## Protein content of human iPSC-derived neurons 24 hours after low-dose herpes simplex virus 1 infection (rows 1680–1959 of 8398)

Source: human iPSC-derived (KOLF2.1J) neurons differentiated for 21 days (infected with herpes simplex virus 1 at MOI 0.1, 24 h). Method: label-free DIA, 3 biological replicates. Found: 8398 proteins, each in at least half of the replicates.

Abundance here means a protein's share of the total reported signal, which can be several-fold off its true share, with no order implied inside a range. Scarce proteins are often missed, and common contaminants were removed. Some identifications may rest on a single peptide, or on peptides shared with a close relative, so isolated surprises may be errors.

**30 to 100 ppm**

| Gene | Description |
| --- | --- |
| AAGAB | Alpha- and gamma-adaptin-binding protein p34 |
| ABR | Active breakpoint cluster region-related protein |
| ACAD9 | Complex I assembly factor ACAD9, mitochondrial |
| ACADVL | Very long-chain specific acyl-CoA dehydrogenase, mitochondrial |
| ADAM11 | Disintegrin and metalloproteinase domain-containing protein 11 |
| ADGB | Androglobin |
| ADK | Adenosine kinase |
| ADO | 2-aminoethanethiol dioxygenase |
| ADSL | Adenylosuccinate lyase |
| AGPAT4 | 1-acyl-sn-glycerol-3-phosphate acyltransferase delta |
| AIMP1 | Aminoacyl tRNA synthase complex-interacting multifunctional protein 1 |
| ALDH1B1 | Aldehyde dehydrogenase X, mitochondrial |
| AP3S1 | AP-3 complex subunit sigma-1 |
| AP5Z1 | AP-5 complex subunit zeta-1 |
| APLP2 | Amyloid beta precursor like protein 2 |
| ARFGAP2 | ADP-ribosylation factor GTPase-activating protein 2 |
| ARMC1 | Armadillo repeat-containing protein 1 |
| ARMCX3 | Armadillo repeat-containing X-linked protein 3 |
| ATP1B2 | Sodium/potassium-transporting ATPase subunit beta-2 |
| ATP5F1D | ATP synthase F(1) complex subunit delta, mitochondrial |
| ATP5MK | ATP synthase F(0) complex subunit k, mitochondrial |
| ATXN7L3B | Ataxin-7-like protein 3B |
| B3GAT2/B3GAT3 | Galactosylgalactosylxylosylprotein 3-beta-glucuronosyltransferase 2 |
| BAG6 | Large proline-rich protein BAG6 |
| BANF1 | Barrier-to-autointegration factor |
| BCAP31 | B-cell receptor-associated protein 31 |
| BCR | Breakpoint cluster region protein |
| BCS1L | Mitochondrial chaperone BCS1 |
| BPNT1 | 3'(2'),5'-bisphosphate nucleotidase 1 |
| BRAF | Serine/threonine-protein kinase B-raf |
| C8orf82 | UPF0598 protein C8orf82 |
| CACNB1/CACNB4 | Voltage-dependent L-type calcium channel subunit beta-1 |
| CAMK1D | Calcium/calmodulin-dependent protein kinase type 1D |
| CAPRIN1 | Caprin-1 |
| CARS2 | Probable cysteine--tRNA ligase, mitochondrial |
| CBS | Cystathionine beta-synthase |
| CDV3 | Protein CDV3 homolog |
| CERS6 | Ceramide synthase 6 |
| CHAT | Choline O-acetyltransferase |
| CHMP1A | Charged multivesicular body protein 1a |
| CLCN6 | H(+)/Cl(-) exchange transporter 6 |
| CLUH | Clustered mitochondria protein homolog |
| CNBP | CCHC-type zinc finger nucleic acid binding protein |
| CNIH4 | Protein cornichon homolog 4 |
| COPG1 | Coatomer subunit gamma-1 |
| COPS7B | COP9 signalosome complex subunit 7b |
| DCAF7 | DDB1- and CUL4-associated factor 7 |
| DDX23 | Probable ATP-dependent RNA helicase DDX23 |
| DDX46 | Probable ATP-dependent RNA helicase DDX46 |
| DHX36 | ATP-dependent DNA/RNA helicase DHX36 |
| DIAPH1 | Protein diaphanous homolog 1 |
| DICER1 | Endoribonuclease Dicer |
| DIP2B | Disco-interacting protein 2 homolog B |
| DIP2C | Disco-interacting protein 2 homolog C |
| DIRAS2 | GTP-binding protein Di-Ras2 |
| DIS3L2 | DIS3-like exonuclease 2 |
| DLGAP4 | Disks large-associated protein 4 |
| DMXL2 | DmX-like protein 2 |
| DNAJB6/DNAJB7/DNAJB3 | DnaJ homolog subfamily B member 6 |
| DOCK7 | Dedicator of cytokinesis protein 7 |
| DUT | Deoxyuridine 5'-triphosphate nucleotidohydrolase, mitochondrial |
| DYNLT1 | Dynein light chain Tctex-type 1 |
| ECPAS | Proteasome adapter and scaffold protein ECM29 |
| EDC3 | Enhancer of mRNA-decapping protein 3 |
| EDC4 | Enhancer of mRNA-decapping protein 4 |
| EIF2B1 | Translation initiation factor eIF2B subunit alpha |
| EIF2B4 | Translation initiation factor eIF2B subunit delta |
| EIF3G | Eukaryotic translation initiation factor 3 subunit G |
| EIF4G3 | Eukaryotic translation initiation factor 4 gamma 3 |
| EIF6 | Eukaryotic translation initiation factor 6 |
| ERLIN1 | Erlin-1 |
| ETHE1 | Persulfide dioxygenase ETHE1, mitochondrial |
| EXOC5 | Exocyst complex component 5 |
| EXOC7 | Exocyst complex component 7 |
| FAM171A2 | Protein FAM171A2 |
| FBXL20/FBXL2 | F-box/LRR-repeat protein 20 |
| FDXR | NADPH:adrenodoxin oxidoreductase, mitochondrial |
| FERMT2/FERMT1 | Fermitin family homolog 2 |
| FHL1 | Four and a half LIM domains protein 1 |
| FKBP2 | Peptidyl-prolyl cis-trans isomerase FKBP2 |
| FLAD1 | FAD synthase |
| FLNA | Filamin-A |
| FLOT1 | Flotillin-1 |
| FLOT2 | Flotillin-2 |
| FRK | Tyrosine-protein kinase FRK |
| FTO | Alpha-ketoglutarate-dependent dioxygenase FTO |
| FUBP1 | Far upstream element-binding protein 1 |
| G3BP1 | Ras GTPase-activating protein-binding protein 1 |
| GALE | UDP-glucose 4-epimerase |
| GATD1 | Glutamine amidotransferase-like class 1 domain-containing protein 1 |
| GET4 | Golgi to ER traffic protein 4 homolog |
| GFM1 | Elongation factor G, mitochondrial |
| GFUS | GDP-L-fucose synthase |
| GLB1 | Beta-galactosidase |
| GLDC | Glycine dehydrogenase (decarboxylating), mitochondrial |
| GMPPB | Mannose-1-phosphate guanylyltransferase catalytic subunit beta |
| GOLT1B | Vesicle transport protein GOT1B |
| GPD1L | Glycerol-3-phosphate dehydrogenase 1-like protein |
| GRIP1 | Glutamate receptor-interacting protein 1 |
| GRK3/GRK2 | G protein-coupled receptor kinase 3 |
| GSDME | Gasdermin-E |
| GSTZ1 | Maleylacetoacetate isomerase |
| GTPBP4 | GTP-binding protein 4 |
| HDHD5 | Haloacid dehalogenase-like hydrolase domain-containing 5 |
| HDLBP | Vigilin |
| HGS | Hepatocyte growth factor-regulated tyrosine kinase substrate |
| HINT3 | Adenosine 5'-monophosphoramidase HINT3 |
| HMGB2 | High mobility group protein B2 |
| IGFBPL1 | Insulin-like growth factor-binding protein-like 1 |
| IGSF3 | Immunoglobulin superfamily member 3 |
| ILVBL | 2-hydroxyacyl-CoA lyase 2 |
| IVD | Isovaleryl-CoA dehydrogenase, mitochondrial |
| KDM1A | Lysine-specific histone demethylase 1A |
| KIF16B | Kinesin-like protein KIF16B |
| KIF21B | Kinesin-like protein KIF21B |
| KIF3B | Kinesin-like protein KIF3B |
| KRT8 | Keratin, type II cytoskeletal 8 |
| LAMTOR2 | Ragulator complex protein LAMTOR2 |
| LARS2 | Leucine--tRNA ligase, mitochondrial |
| LAS1L | Ribosomal biogenesis protein LAS1L |
| LBR | Delta(14)-sterol reductase LBR |
| LGI2 | Leucine-rich repeat LGI family member 2 |
| LLGL1 | Lethal(2) giant larvae protein homolog 1 |
| LRP1 | Prolow-density lipoprotein receptor-related protein 1 |
| LSM14B | Protein LSM14 homolog B |
| LSM7 | U6 snRNA-associated Sm-like protein LSm7 |
| LTA4H | Leukotriene A-4 hydrolase |
| LUC7L | Putative RNA-binding protein Luc7-like 1 |
| MACROD1 | ADP-ribose glycohydrolase MACROD1 |
| MAOA | Amine oxidase [flavin-containing] A |
| MAP7D1 | MAP7 domain-containing protein 1 |
| MARK1 | Serine/threonine-protein kinase MARK1 |
| MCM3 | DNA replication licensing factor MCM3 |
| MCM7 | DNA replication licensing factor MCM7 |
| MFN2 | Mitofusin-2 |
| MMUT | Methylmalonyl-CoA mutase, mitochondrial |
| MRPL16 | Large ribosomal subunit protein uL16m |
| MRPL18 | Large ribosomal subunit protein uL18m |
| MRPL24 | Large ribosomal subunit protein uL24m |
| MRPL3 | Large ribosomal subunit protein uL3m |
| MRPL39 | Large ribosomal subunit protein mL39 |
| MRPL40 | Large ribosomal subunit protein mL40 |
| MRPL41 | Large ribosomal subunit protein mL41 |
| MRPL47 | Large ribosomal subunit protein uL29m |
| MRPS22 | Small ribosomal subunit protein mS22 |
| MRPS9 | Small ribosomal subunit protein uS9m |
| MSH6 | DNA mismatch repair protein Msh6 |
| MTFR1L | Mitochondrial fission regulator 1-like |
| NAA50 | N-alpha-acetyltransferase 50 |
| NAE1 | NEDD8-activating enzyme E1 regulatory subunit |
| NAPG | Gamma-soluble NSF attachment protein |
| NARS2 | Asparaginyl-tRNA synthetase |
| NAT14 | Probable N-acetyltransferase 14 |
| NAV1 | Neuron navigator 1 |
| NAXD | ATP-dependent (S)-NAD(P)H-hydrate dehydratase |
| NBEA | Neurobeachin |
| NCOA5 | Nuclear receptor coactivator 5 |
| NDUFA5 | NADH dehydrogenase [ubiquinone] 1 alpha subcomplex subunit 5 |
| NDUFA6 | NADH dehydrogenase [ubiquinone] 1 alpha subcomplex subunit 6 |
| NDUFAB1 | Acyl carrier protein, mitochondrial |
| NDUFB3 | NADH dehydrogenase [ubiquinone] 1 beta subcomplex subunit 3 |
| NHLRC2 | NHL repeat-containing protein 2 |
| NLGN2 | Neuroligin-2 |
| NRP1 | Neuropilin-1 |
| NSUN2 | RNA cytosine C(5)-methyltransferase NSUN2 |
| NUBP1 | Cytosolic Fe-S cluster assembly factor NUBP1 |
| NUDCD1 | NudC domain-containing protein 1 |
| NUDCD3 | NudC domain-containing protein 3 |
| NUDT16 | U8 snoRNA-decapping enzyme |
| NUP107 | Nuclear pore complex protein Nup107 |
| NUP155 | Nuclear pore complex protein Nup155 |
| NUP160 | Nuclear pore complex protein Nup160 |
| NUP205 | Nuclear pore complex protein Nup205 |
| OPA3 | Optic atrophy 3 protein |
| OSBPL9 | Oxysterol-binding protein-related protein 9 |
| PDP1 | [Pyruvate dehydrogenase [acetyl-transferring]]-phosphatase 1, mitochondrial |
| PES1 | Pescadillo homolog |
| PGP | Glycerol-3-phosphate phosphatase |
| PIGS | GPI-anchor transamidase component PIGS |
| PKN1 | Serine/threonine-protein kinase N1 |
| PLCB1 | 1-phosphatidylinositol 4,5-bisphosphate phosphodiesterase beta-1 |
| PNPT1 | Polyribonucleotide nucleotidyltransferase 1, mitochondrial |
| PON1 | Serum paraoxonase/arylesterase 1 |
| PPM1G | Protein phosphatase 1G |
| PRKCI | Protein kinase C iota type |
| PRPF31 | U4/U6 small nuclear ribonucleoprotein Prp31 |
| PRPF40A | Pre-mRNA-processing factor 40 homolog A |
| PRUNE1 | Exopolyphosphatase PRUNE1 |
| PTCD3 | Small ribosomal subunit protein mS39 |
| PTGES2 | Prostaglandin E synthase 2 |
| PTPN11 | Tyrosine-protein phosphatase non-receptor type 11 |
| RAB22A/RAB31 | Ras-related protein Rab-22A |
| RAB35 | Ras-related protein Rab-35 |
| RAB3B | Ras-related protein Rab-3B |
| RAB3GAP1 | Rab3 GTPase-activating protein catalytic subunit |
| RABGGTA | Geranylgeranyl transferase type-2 subunit alpha |
| RABIF | Guanine nucleotide exchange factor MSS4 |
| RABL6 | Rab-like protein 6 |
| RALGAPB | Ral GTPase-activating protein subunit beta |
| RANGAP1 | Ran GTPase-activating protein 1 |
| RAPH1 | Ras-associated and pleckstrin homology domains-containing protein 1 |
| RBFOX2 | RNA binding protein fox-1 homolog 2 |
| RBM12 | RNA-binding protein 12 |
| RCN2 | Reticulocalbin-2 |
| RDX | Radixin |
| RECQL | ATP-dependent DNA helicase Q1 |
| RNPEP | Aminopeptidase B |
| ROGDI | Protein rogdi homolog |
| RRAGA/RRAGB | Ras-related GTP-binding protein A |
| RTL8B/RTL8A/RTL8C | Retrotransposon Gag-like protein 8B |
| RUFY2 | RUN and FYVE domain-containing protein 2 |
| RUNDC3A | RUN domain-containing protein 3A |
| SDCBP | Syntenin-1 |
| SEC61A2/SEC61A1 | Protein transport protein Sec61 subunit alpha isoform 2 |
| SGTA | Small glutamine-rich tetratricopeptide repeat-containing protein alpha |
| SH3BGRL2 | SH3 domain-binding glutamic acid-rich-like protein 2 |
| SH3GL1/SH3GL2 | Endophilin-A2 |
| SH3GLB2 | Endophilin-B2 |
| SLC12A2 | Solute carrier family 12 member 2 |
| SLC16A3 | Monocarboxylate transporter 4 |
| SLC18A3 | Vesicular acetylcholine transporter |
| SLC4A8 | Electroneutral sodium bicarbonate exchanger 1 |
| SLIRP | SRA stem-loop-interacting RNA-binding protein, mitochondrial |
| SMAD3/SMAD2 | Mothers against decapentaplegic homolog 3 |
| SMC3 | Structural maintenance of chromosomes protein 3 |
| SNAP25 | Synaptosomal-associated protein 25 |
| SPRYD4 | SPRY domain-containing protein 4 |
| SRGAP2/SRGAP2C | SLIT-ROBO Rho GTPase-activating protein 2 |
| SRP54 | Signal recognition particle subunit SRP54 |
| SRP72 | Signal recognition particle subunit SRP72 |
| SRR | Serine racemase |
| SSR1 | Translocon-associated protein subunit alpha |
| STAU1 | Double-stranded RNA-binding protein Staufen homolog 1 |
| STK3/STK4 | Serine/threonine-protein kinase 3 |
| STUB1 | E3 ubiquitin-protein ligase CHIP |
| SURF1 | Surfeit locus protein 1 |
| SYNE1 | Nesprin-1 |
| TBC1D10B | TBC1 domain family member 10B |
| TBCA | Tubulin-specific chaperone A |
| TCEA1/TCEA2 | Transcription elongation factor A protein 1 |
| TCERG1 | Transcription elongation regulator 1 |
| TCOF1 | Treacle protein |
| TFRC | Transferrin receptor protein 1 |
| TM9SF3 | Transmembrane 9 superfamily member 3 |
| TM9SF4 | Transmembrane 9 superfamily member 4 |
| TMCO1 | Calcium load-activated calcium channel |
| TMED7 | Transmembrane emp24 domain-containing protein 7 |
| TMEM63B | Mechanosensitive cation channel TMEM63B |
| TMEM65 | Transmembrane protein 65 |
| TMSB10 | Thymosin beta-10 |
| TMX2 | Thioredoxin-related transmembrane protein 2 |
| TP53I11 | Tumor protein p53-inducible protein 11 |
| TPM3 | Tropomyosin alpha-3 chain |
| TPPP | Tubulin polymerization-promoting protein |
| TPT1 | TPT1-like protein |
| TRAPPC3 | Trafficking protein particle complex subunit 3 |
| TRAPPC4 | Trafficking protein particle complex subunit 4 |
| TRAPPC5 | Trafficking protein particle complex subunit 5 |
| TSFM | Elongation factor Ts, mitochondrial |
| TUBG1 | Tubulin gamma-1 chain |
| UBAP2L | Ubiquitin-associated protein 2-like |
| UBE2D4/UBE2D1 | Ubiquitin-conjugating enzyme E2 D4 |
| UBE2E2 | Ubiquitin-conjugating enzyme E2 E2 |
| UBE2Q1 | Ubiquitin-conjugating enzyme E2 Q1 |
| UBE2Z | Ubiquitin-conjugating enzyme E2 Z |
| UBLCP1 | Ubiquitin-like domain-containing CTD phosphatase 1 |
| UCHL5 | Ubiquitin carboxyl-terminal hydrolase isozyme L5 |
| UFC1 | Ubiquitin-fold modifier-conjugating enzyme 1 |
| UGDH | UDP-glucose 6-dehydrogenase |
| UMPS | Uridine 5'-monophosphate synthase |
| UNC119B/UNC119 | Protein unc-119 homolog B |
| USP11 | Ubiquitin carboxyl-terminal hydrolase 11 |
| VAPB | Vesicle-associated membrane protein-associated protein B/C |
| VCPIP1 | Deubiquitinating protein VCPIP1 |
| VPS18 | Vacuolar protein sorting-associated protein 18 homolog |
| VPS33A | Vacuolar protein sorting-associated protein 33A |
| VPS51 | Vacuolar protein sorting-associated protein 51 homolog |
| VRK1 | Serine/threonine-protein kinase VRK1 |
| XRCC1 | DNA repair protein XRCC1 |
| ZNF207 | BUB3-interacting and GLEBS motif-containing protein ZNF207 |